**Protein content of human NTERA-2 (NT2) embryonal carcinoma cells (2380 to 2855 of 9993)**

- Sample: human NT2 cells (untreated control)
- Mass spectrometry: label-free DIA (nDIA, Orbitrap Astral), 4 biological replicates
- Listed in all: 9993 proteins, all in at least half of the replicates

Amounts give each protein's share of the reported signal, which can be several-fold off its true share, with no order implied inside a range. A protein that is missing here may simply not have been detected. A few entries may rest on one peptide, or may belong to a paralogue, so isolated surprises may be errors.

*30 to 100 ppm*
Symbol	Description
AARS2	Alanine--tRNA ligase, mitochondrial
AASS	Alpha-aminoadipic semialdehyde synthase, mitochondrial
ABCB7	Iron-sulfur clusters transporter ABCB7, mitochondrial
ABI1	Abl interactor 1
ABT1	Activator of basal transcription 1
ACOT1	Acyl-coenzyme A thioesterase 1
ACOX1	Peroxisomal acyl-coenzyme A oxidase 1
ACY1	Aminoacylase-1
ADAM10	Disintegrin and metalloproteinase domain-containing protein 10
ADI1	Acireductone dioxygenase
ADK	Adenosine kinase
AGL	Glycogen debranching enzyme
AGO1	Protein argonaute-1
AKR7L	Aflatoxin B1 aldehyde reductase member 4
ALCAM	CD166 antigen
ALDH4A1	Delta-1-pyrroline-5-carboxylate dehydrogenase, mitochondrial
ALDH6A1	Methylmalonate-semialdehyde/malonate-semialdehyde dehydrogenase [acylating], mitochondrial
ANKHD1	Ankyrin repeat and KH domain-containing protein 1
ANKRD44	Serine/threonine-protein phosphatase 6 regulatory ankyrin repeat subunit B
ANLN	Anillin
AP1S1	AP-1 complex subunit sigma-1A
AP1S2	AP-1 complex subunit sigma-2
AP2A2	AP-2 complex subunit alpha-2
APPL1	DCC-interacting protein 13-alpha
ARFGAP1	ADP-ribosylation factor GTPase-activating protein 1
ARMC1	Armadillo repeat-containing protein 1
ARMC10	Armadillo repeat-containing protein 10
ARMC6	Armadillo repeat-containing protein 6
ARMC8	Armadillo repeat-containing protein 8
ARMCX3	Armadillo repeat-containing X-linked protein 3
ARRB1	Beta-arrestin-1
ASAH1	Acid ceramidase
ATL2	Atlastin-2
ATP2B1	Plasma membrane calcium-transporting ATPase 1
ATP5MJ	ATP synthase F(0) complex subunit j, mitochondrial
ATP6AP2	Renin receptor
ATP6V1C1	V-type proton ATPase subunit C 1
ATP6V1D	V-type proton ATPase subunit D
BACC1	BPTF-associated chromatin complex component 1
BAIAP2	BAR/IMD domain-containing adapter protein 2
BMS1	Ribosome biogenesis protein BMS1 homolog
CA14	Carbonic anhydrase 14
CAMK2D	Calcium/calmodulin-dependent protein kinase type II subunit delta
CAPNS2	Calpain small subunit 2
CAVIN1	Caveolae-associated protein 1
CBL	E3 ubiquitin-protein ligase CBL
CBR3	Carbonyl reductase [NADPH] 3
CCDC51	Mitochondrial potassium channel
CCDC6	Coiled-coil domain-containing protein 6
CCNK	Cyclin-K
CDC23	Cell division cycle protein 23 homolog
CDCA8	Borealin
CDIPT	CDP-diacylglycerol--inositol 3-phosphatidyltransferase
CDYL2	Chromodomain Y-like protein 2
CFDP1	Craniofacial development protein 1
CHD1L	Chromodomain-helicase-DNA-binding protein 1-like
CHD7	Chromodomain-helicase-DNA-binding protein 7
CHD8	Chromodomain-helicase-DNA-binding protein 8
CHMP2B	Charged multivesicular body protein 2b
CHP1	Calcineurin B homologous protein 1
CIAO1	Probable cytosolic iron-sulfur protein assembly protein CIAO1
CKMT1A	Creatine kinase U-type, mitochondrial
CLIC6	Chloride intracellular channel protein 6
CLPP	ATP-dependent Clp protease proteolytic subunit, mitochondrial
CLU	Clusterin
CNOT10	CCR4-NOT transcription complex subunit 10
CNOT3	CCR4-NOT transcription complex subunit 3
CNOT7	CCR4-NOT transcription complex subunit 7
COA3	Cytochrome c oxidase assembly factor 3 homolog, mitochondrial
COASY	Bifunctional coenzyme A synthase
COPS7A	COP9 signalosome complex subunit 7a
CORO1A	Coronin-1A
CPSF2	Cleavage and polyadenylation specificity factor subunit 2
CPVL	Probable serine carboxypeptidase CPVL
CSNK1D	Casein kinase I isoform delta
CTH	Cystathionine gamma-lyase
CTSZ	Cathepsin Z
CUL2	Cullin-2
CUL5	Cullin-5
CWC22	Pre-mRNA-splicing factor CWC22 homolog
DAG1	Dystroglycan 1
DCAF7	DDB1- and CUL4-associated factor 7
DCDC2	Doublecortin domain-containing protein 2
DCTD	Deoxycytidylate deaminase
DDB2	DNA damage-binding protein 2
DDX24	ATP-dependent RNA helicase DDX24
DDX52	Probable ATP-dependent RNA helicase DDX52
DECR2	Peroxisomal 2,4-dienoyl-CoA reductase [(3E)-enoyl-CoA-producing]
DHFR	Dihydrofolate reductase
DHFR2	Dihydrofolate reductase 2, mitochondrial
DHPS	Deoxyhypusine synthase
DHX29	ATP-dependent RNA helicase DHX29
DHX37	Probable ATP-dependent RNA helicase DHX37
DHX38	Pre-mRNA-splicing factor ATP-dependent RNA helicase PRP16
DLGAP5	Disks large-associated protein 5
DNMT3A	DNA (cytosine-5)-methyltransferase 3A
DNMT3B	DNA (cytosine-5)-methyltransferase 3B
DNTTIP2	Deoxynucleotidyltransferase terminal-interacting protein 2
DPYSL5	Dihydropyrimidinase-related protein 5
DRG2	Developmentally-regulated GTP-binding protein 2
DUSP12	Dual specificity protein phosphatase 12
DUSP3	Dual specificity protein phosphatase 3
DYNC2H1	Cytoplasmic dynein 2 heavy chain 1
EEA1	Early endosome antigen 1
EIF2B2	Translation initiation factor eIF2B subunit beta
EMC7	Endoplasmic reticulum membrane protein complex subunit 7
EPCAM	Epithelial cell adhesion molecule
EPHA7	Ephrin type-A receptor 7
EPN1	Epsin-1
EPS8L2	Epidermal growth factor receptor kinase substrate 8-like protein 2
ERC1	ELKS/Rab6-interacting/CAST family member 1
ERCC6L	DNA excision repair protein ERCC-6-like
ERGIC1	Endoplasmic reticulum-Golgi intermediate compartment protein 1
ESF1	ESF1 homolog
EXOSC1	Exosome complex component CSL4
FAF1	FAS-associated factor 1
FAF2	FAS-associated factor 2
FAH	Fumarylacetoacetase
FAHD2A	Oxaloacetate tautomerase FAHD2A, mitochondrial
FAM162A	Protein FAM162A
FBXO22	F-box only protein 22
FHOD1	FH1/FH2 domain-containing protein 1
FLOT1	Flotillin-1
FNBP1L	Formin-binding protein 1-like
FNTA	Protein farnesyltransferase/geranylgeranyltransferase type-1 subunit alpha
FTH1	Ferritin heavy chain
FUNDC2	FUN14 domain-containing protein 2
FXN	Frataxin, mitochondrial
GABARAPL2	Gamma-aminobutyric acid receptor-associated protein-like 2
GABBR1	Gamma-aminobutyric acid type B receptor subunit 1
GALM	Galactose mutarotase
GATD1	Glutamine amidotransferase-like class 1 domain-containing protein 1
GBF1	Golgi-specific brefeldin A-resistance guanine nucleotide exchange factor 1
GCC1	GRIP and coiled-coil domain-containing protein 1
GCDH	Glutaryl-CoA dehydrogenase, mitochondrial
GCLC	Glutamate--cysteine ligase catalytic subunit
GEMIN5	Gem-associated protein 5
GINS3	DNA replication complex GINS protein PSF3
GIPC1	PDZ domain-containing protein GIPC1
GMPPA	Mannose-1-phosphate guanylyltransferase regulatory subunit alpha
GNA11	Guanine nucleotide-binding protein subunit alpha-11
GNA13	Guanine nucleotide-binding protein subunit alpha-13
GNAO1	Guanine nucleotide-binding protein G(o) subunit alpha
GOLGA2	Golgin subfamily A member 2
GOLPH3L	Golgi phosphoprotein 3-like
GOPC	Golgi-associated PDZ and coiled-coil motif-containing protein
GOSR2	Golgi SNAP receptor complex member 2
GPA33	Cell surface A33 antigen
GPX4	Phospholipid hydroperoxide glutathione peroxidase GPX4
GPX7	Glutathione peroxidase 7
GRIPAP1	GRIP1-associated protein 1
GSK3B	Glycogen synthase kinase-3 beta
GSTA3	Glutathione S-transferase A3
GSTK1	Glutathione S-transferase kappa 1
GSTT2	Glutathione S-transferase theta-2
GTF2B	Transcription initiation factor IIB
GTF3C1	General transcription factor 3C polypeptide 1
GTF3C2	General transcription factor 3C polypeptide 2
GTF3C3	General transcription factor 3C polypeptide 3
GYG1	Glycogenin-1
H2BC1	Histone H2B type 1-A
HACD2	Very-long-chain (3R)-3-hydroxyacyl-CoA dehydratase 2
HARS2	Histidine--tRNA ligase, mitochondrial
HDDC2	5'-deoxynucleotidase HDDC2
HDHD2	Haloacid dehalogenase-like hydrolase domain-containing protein 2
HERC4	Probable E3 ubiquitin-protein ligase HERC4
HLA-C	HLA class I histocompatibility antigen, C alpha chain
HLTF	Helicase-like transcription factor
HMBS	Porphobilinogen deaminase
HPCAL1	Hippocalcin-like protein 1
HSD17B11	Estradiol 17-beta-dehydrogenase 11
HSDL2	Hydroxysteroid dehydrogenase-like protein 2
HTATIP2	Protein HTATIP2
IDH3B	Isocitrate dehydrogenase [NAD] subunit beta, mitochondrial
IFT27	Intraflagellar transport protein 27 homolog
INPP5F	Phosphatidylinositide phosphatase SAC2
IRF2BP2	Interferon regulatory factor 2-binding protein 2
IRGQ	Immunity-related GTPase family Q protein
ISCA1	Iron-sulfur cluster assembly 1 homolog, mitochondrial
ITGA3	Integrin alpha-3
ITGA6	Integrin alpha-6
ITGB5	Integrin beta-5
IVD	Isovaleryl-CoA dehydrogenase, mitochondrial
KDM2A	Lysine-specific demethylase 2A
KDM3B	Lysine-specific demethylase 3B
KEAP1	Kelch-like ECH-associated protein 1
KIF23	Kinesin-like protein KIF23
KIFC1	Kinesin-like protein KIFC1
KLC4	Kinesin light chain 4
KNOP1	Lysine-rich nucleolar protein 1
KNTC1	Kinetochore-associated protein 1
KPNA1	Importin subunit alpha-5
KRT1	Keratin, type II cytoskeletal 1
LAMTOR3	Ragulator complex protein LAMTOR3
LAMTOR4	Ragulator complex protein LAMTOR4
LCMT1	Leucine carboxyl methyltransferase 1
LEO1	RNA polymerase-associated protein LEO1
LIN28B	Protein lin-28 homolog B
LLPH	Protein LLP homolog
LPCAT1	Lysophosphatidylcholine acyltransferase 1
LPCAT3	Lysophospholipid acyltransferase 5
LRRC57	Leucine-rich repeat-containing protein 57
LRRFIP2	Leucine-rich repeat flightless-interacting protein 2
LRWD1	Leucine-rich repeat and WD repeat-containing protein 1
LSM7	U6 snRNA-associated Sm-like protein LSm7
LYPLAL1	Lysophospholipase-like protein 1
LYRM7	Complex III assembly factor LYRM7
M6PR	Cation-dependent mannose-6-phosphate receptor
MAIP1	m-AAA protease-interacting protein 1, mitochondrial
MAPK14	Mitogen-activated protein kinase 14
MAPK3	Mitogen-activated protein kinase 3
MARK2	Serine/threonine-protein kinase MARK2
MAVS	Mitochondrial antiviral-signaling protein
MBD3	Methyl-CpG-binding domain protein 3
MCAM	Cell surface glycoprotein MUC18
MCMBP	Mini-chromosome maintenance complex-binding protein
MED23	Mediator of RNA polymerase II transcription subunit 23
MEPCE	7SK snRNA methylphosphate capping enzyme
METTL5	rRNA N(6)-adenosine-methyltransferase METTL5
MGME1	Mitochondrial genome maintenance exonuclease 1
MLH1	DNA mismatch repair protein Mlh1
MMGT1	ER membrane protein complex subunit 5
MMP14	Matrix metalloproteinase-14
MMS19	MMS19 nucleotide excision repair protein homolog
MMTAG2	Multiple myeloma tumor-associated protein 2
MON2	Protein MON2 homolog
MPG	DNA-3-methyladenine glycosylase
MRI1	Methylthioribose-1-phosphate isomerase
MRPL10	Large ribosomal subunit protein uL10m
MRPL14	Large ribosomal subunit protein uL14m
MRPL2	Large ribosomal subunit protein uL2m
MRPL20	Large ribosomal subunit protein bL20m
MRPL23	Large ribosomal subunit protein uL23m
MRPL34	Large ribosomal subunit protein bL34m
MRPL40	Large ribosomal subunit protein mL40
MRPL41	Large ribosomal subunit protein mL41
MRPL44	Large ribosomal subunit protein mL44
MRPL47	Large ribosomal subunit protein uL29m
MRPL58	Large ribosomal subunit protein mL62
MRPS10	Small ribosomal subunit protein uS10m
MRPS18A	Large ribosomal subunit protein mL66
MRPS28	Small ribosomal subunit protein bS1m
MRPS31	Small ribosomal subunit protein mS31
MRPS9	Small ribosomal subunit protein uS9m
MRRF	Ribosome-recycling factor, mitochondrial
MTA1	Metastasis-associated protein MTA1
MTOR	Serine/threonine-protein kinase mTOR
MYO1E	Unconventional myosin-Ie
NDC1	Nucleoporin NDC1
NDUFB4	NADH dehydrogenase [ubiquinone] 1 beta subcomplex subunit 4
NDUFB5	NADH dehydrogenase [ubiquinone] 1 beta subcomplex subunit 5, mitochondrial
NDUFB8	NADH dehydrogenase [ubiquinone] 1 beta subcomplex subunit 8, mitochondrial
NDUFS5	NADH dehydrogenase [ubiquinone] iron-sulfur protein 5
NDUFS7	NADH dehydrogenase [ubiquinone] iron-sulfur protein 7, mitochondrial
NECAP1	Adaptin ear-binding coat-associated protein 1
NEMF	Ribosome quality control complex subunit NEMF
NEU1	Sialidase-1
NFS1	Cysteine desulfurase
NHLRC2	NHL repeat-containing protein 2
NKRF	NF-kappa-B-repressing factor
NKX3-1	Homeobox protein Nkx-3.1
NMD3	60S ribosomal export protein NMD3
NOC4L	Nucleolar complex protein 4 homolog
NOL6	Nucleolar protein 6
NOL9	Polynucleotide 5'-hydroxyl-kinase NOL9
NOSIP	Nitric oxide synthase-interacting protein
NPTN	Neuroplastin
NQO2	Ribosyldihydronicotinamide dehydrogenase [quinone]
NRBP1	Nuclear receptor-binding protein
NRF1	Nuclear respiratory factor 1
NRM	Nurim
NUDCD1	NudC domain-containing protein 1
NUDT11	Diphosphoinositol polyphosphate phosphohydrolase 3-beta
NUDT16	U8 snoRNA-decapping enzyme
NUP188	Nucleoporin NUP188
NUP43	Nucleoporin Nup43
NVL	Nuclear valosin-containing protein-like
OARD1	ADP-ribose glycohydrolase OARD1
OGA	Protein O-GlcNAcase
ORC4	Origin recognition complex subunit 4
OSBPL11	Oxysterol-binding protein-related protein 11
OTUD6B	Deubiquitinase OTUD6B
OTULINL	Inactive ubiquitin thioesterase OTULINL
OXA1L	Mitochondrial inner membrane protein OXA1L
PAF1	RNA polymerase II-associated factor 1 homolog
PAK1IP1	p21-activated protein kinase-interacting protein 1
PALLD	Palladin
PARD3	Partitioning defective 3 homolog
PARN	Poly(A)-specific ribonuclease PARN
PARVA	Alpha-parvin
PAWR	PRKC apoptosis WT1 regulator protein
PBK	Lymphokine-activated killer T-cell-originated protein kinase
PBRM1	Protein polybromo-1
PCID2	PCI domain-containing protein 2
PCYOX1	Prenylcysteine oxidase 1
PDCL	Phosducin-like protein
PDS5A	Sister chromatid cohesion protein PDS5 homolog A
PEX19	Peroxisomal biogenesis factor 19
PFN3	Profilin-3
PHF8	Histone lysine demethylase PHF8
PHIP	PH-interacting protein
PITHD1	PITH domain-containing protein 1
PKN1	Serine/threonine-protein kinase N1
PLBD2	Putative phospholipase B-like 2
PLEKHA5	Pleckstrin homology domain-containing family A member 5
PLK1	Serine/threonine-protein kinase PLK1
PLP2	Proteolipid protein 2
POGLUT1	Protein O-glucosyltransferase 1
POGZ	Pogo transposable element with ZNF domain
POLD2	DNA polymerase delta subunit 2
POLE3	DNA polymerase epsilon subunit 3
POLR1A	DNA-directed RNA polymerase I subunit RPA1
POLR1B	DNA-directed RNA polymerase I subunit RPA2
POLR1F	DNA-directed RNA polymerase I subunit RPA43
POLR3E	DNA-directed RNA polymerase III subunit RPC5
POU2F1	POU domain, class 2, transcription factor 1
PPIF	Peptidyl-prolyl cis-trans isomerase F, mitochondrial
PPP1R10	Serine/threonine-protein phosphatase 1 regulatory subunit 10
PPP4C	Serine/threonine-protein phosphatase 4 catalytic subunit
PPP4R1	Serine/threonine-protein phosphatase 4 regulatory subunit 1
PPP4R3A	Serine/threonine-protein phosphatase 4 regulatory subunit 3A
PPP6R3	Serine/threonine-protein phosphatase 6 regulatory subunit 3
PRCP	Lysosomal Pro-X carboxypeptidase
PREP	Prolyl endopeptidase
PRKAA1	5'-AMP-activated protein kinase catalytic subunit alpha-1
PRKAG1	5'-AMP-activated protein kinase subunit gamma-1
PRP4K	Serine/threonine-protein kinase PRP4 homolog
PRPF38A	Pre-mRNA-splicing factor 38A
PTGR1	Prostaglandin reductase 1
PUDP	Pseudouridine-5'-phosphatase
PWP1	Periodic tryptophan protein 1 homolog
QNG1	Queuosine 5'-phosphate N-glycosylase/hydrolase
QRICH1	Transcriptional regulator QRICH1
RAB3C	Ras-related protein Rab-3C
RAB3D	Ras-related protein Rab-3D
RAB3GAP1	Rab3 GTPase-activating protein catalytic subunit
RAB4A	Ras-related protein Rab-4A
RAB5B	Ras-related protein Rab-5B
RABGGTB	Geranylgeranyl transferase type-2 subunit beta
RAP1A	Ras-related protein Rap-1A
RBBP5	Retinoblastoma-binding protein 5
RBFOX2	RNA binding protein fox-1 homolog 2
RBM26	RNA-binding protein 26
RBM38	RNA-binding protein 38
RCL1	RNA 3'-terminal phosphate cyclase-like protein
RFX1	MHC class II regulatory factor RFX1
RGPD4	RanBP2-like and GRIP domain-containing protein 4
RHOT1	Mitochondrial Rho GTPase 1
RIC8A	Chaperone Ric-8A
RIF1	Telomere-associated protein RIF1
RNF185	E3 ubiquitin-protein ligase RNF185
RNF40	E3 ubiquitin-protein ligase BRE1B
ROCK1	Rho-associated protein kinase 1
ROCK2	Rho-associated protein kinase 2
RPE	Ribulose-phosphate 3-epimerase
RPL36AL	Ribosomal protein eL42-like
RPP30	Ribonuclease P protein subunit p30
RPRD2	Regulation of nuclear pre-mRNA domain-containing protein 2
RPS6KA1	Ribosomal protein S6 kinase alpha-1
RPS6KA3	Ribosomal protein S6 kinase alpha-3
RRAGB	Ras-related GTP-binding protein B
RRAGD	Ras-related GTP-binding protein D
RRAS	Ras-related protein R-Ras
RSF1	Remodeling and spacing factor 1
RSRC2	Arginine/serine-rich coiled-coil protein 2
SAMHD1	Deoxynucleoside triphosphate triphosphohydrolase SAMHD1
SART1	U4/U6.U5 tri-snRNP-associated protein 1
SCAF4	SR-related and CTD-associated factor 4
SCAF8	SR-related and CTD-associated factor 8
SCAMP1	Secretory carrier-associated membrane protein 1
SCAMP2	Secretory carrier-associated membrane protein 2
SCYL2	SCY1-like protein 2
SDC1	Syndecan-1
SEC23B	Protein transport protein Sec23B
SEC62	Translocation protein SEC62
SELENBP1	Methanethiol oxidase
SENP3	Sentrin-specific protease 3
SERPINB6	Serpin B6
SGSH	N-sulphoglucosamine sulphohydrolase
SH3GL2	Endophilin-A1
SLC12A2	Solute carrier family 12 member 2
SLC25A10	Mitochondrial dicarboxylate carrier
SLC35B2	Adenosine 3'-phospho 5'-phosphosulfate transporter 1
SLC38A2	Sodium-coupled neutral amino acid symporter 2
SLC38A5	Sodium-coupled neutral amino acid transporter 5
SLK	STE20-like serine/threonine-protein kinase
SMARCA1	SWI/SNF-related matrix-associated actin-dependent regulator of chromatin subfamily A member 1
SMARCB1	SWI/SNF-related matrix-associated actin-dependent regulator of chromatin subfamily B member 1
SMARCD3	SWI/SNF-related matrix-associated actin-dependent regulator of chromatin subfamily D member 3
SMC1B	Structural maintenance of chromosomes protein 1B
SMPD4	Sphingomyelin phosphodiesterase 4
SMYD5	Protein-lysine N-trimethyltransferase SMYD5
SNAP23	Synaptosomal-associated protein 23
SNAPIN	SNARE-associated protein Snapin
SNCA	Alpha-synuclein
SNF8	Vacuolar-sorting protein SNF8
SNRNP27	U4/U6.U5 small nuclear ribonucleoprotein 27 kDa protein
SNTB2	Beta-2-syntrophin
SNX9	Sorting nexin-9
SORBS3	Vinexin
SP140L	Nuclear body protein SP140-like protein
SPAG7	Sperm-associated antigen 7
SPAG9	C-Jun-amino-terminal kinase-interacting protein 4
SPART	Spartin
SPINT1	Kunitz-type protease inhibitor 1
SPOUT1	28S rRNA (uridine-N(3))-methyltransferase
SPTLC1	Serine palmitoyltransferase 1
SPTLC2	Serine palmitoyltransferase 2
SRC	Proto-oncogene tyrosine-protein kinase Src
SRPK1	SRSF protein kinase 1
STAG2	Cohesin subunit SA-2
STK39	STE20/SPS1-related proline-alanine-rich protein kinase
STRBP	Spermatid perinuclear RNA-binding protein
STUB1	E3 ubiquitin-protein ligase CHIP
SUGP2	SURP and G-patch domain-containing protein 2
SUPT6H	Transcription elongation factor SPT6
SUPV3L1	ATP-dependent RNA helicase SUPV3L1, mitochondrial
SYMPK	Symplekin
TATDN1	Deoxyribonuclease TATDN1
TAX1BP3	Tax1-binding protein 3
TBC1D13	TBC1 domain family member 13
TBL2	Transducin beta-like protein 2
TFB2M	Dimethyladenosine transferase 2, mitochondrial
TGS1	Trimethylguanosine synthase
THOC1	THO complex subunit 1
THOC3	THO complex subunit 3
THOC6	THO complex subunit 6
TIMELESS	Protein timeless homolog
TIMM17B	Mitochondrial import inner membrane translocase subunit Tim17-B
TKFC	Triokinase/FMN cyclase
TMED5	Transmembrane emp24 domain-containing protein 5
TMEM123	Porimin
TMEM14C	Transmembrane protein 14C
TMEM205	Transmembrane protein 205
TMEM214	Transmembrane protein 214
TMEM245	Transmembrane protein 245
TMX3	Protein disulfide-isomerase TMX3
TNS3	Tensin-3
TP53BP2	Apoptosis-stimulating of p53 protein 2
TPX2	Targeting protein for Xklp2
TRAPPC1	Trafficking protein particle complex subunit 1
TRIP12	E3 ubiquitin-protein ligase TRIP12
TRMT5	tRNA (guanine(37)-N(1))-methyltransferase
TSG101	Tumor susceptibility gene 101 protein
TTC9C	Tetratricopeptide repeat protein 9C
TUBB2B	Tubulin beta-2B chain
UAP1	UDP-N-acetylhexosamine pyrophosphorylase
UBE4A	Ubiquitin conjugation factor E4 A
UBE4B	Ubiquitin conjugation factor E4 B
UHRF1	E3 ubiquitin-protein ligase UHRF1
URB2	Unhealthy ribosome biogenesis protein 2 homolog
USP15	Ubiquitin carboxyl-terminal hydrolase 15
USP3	Ubiquitin carboxyl-terminal hydrolase 3
USP4	Ubiquitin carboxyl-terminal hydrolase 4
USP48	Ubiquitin carboxyl-terminal hydrolase 48
UTP11	Probable U3 small nucleolar RNA-associated protein 11
UTP25	U3 small nucleolar RNA-associated protein 25 homolog
UTP3	Something about silencing protein 10
VASP	Vasodilator-stimulated phosphoprotein
VAV2	Guanine nucleotide exchange factor VAV2
VMA21	Vacuolar ATPase assembly integral membrane protein VMA21
VPS29	Vacuolar protein sorting-associated protein 29
VPS4A	Vacuolar protein sorting-associated protein 4A
WAC	WW domain-containing adapter protein with coiled-coil
WDR74	WD repeat-containing protein 74
WDR75	WD repeat-containing protein 75
WIZ	Protein Wiz
YAP1	Transcriptional coactivator YAP1
YLPM1	YLP motif-containing protein 1
YME1L1	ATP-dependent zinc metalloprotease YME1L1
YTHDC1	YTH domain-containing protein 1
ZCCHC3	Zinc finger CCHC domain-containing protein 3
ZFAND2B	AN1-type zinc finger protein 2B
ZMIZ2	Zinc finger MIZ domain-containing protein 2
ZMYND8	MYND-type zinc finger-containing chromatin reader ZMYND8
ZRANB2	Zinc finger Ran-binding domain-containing protein 2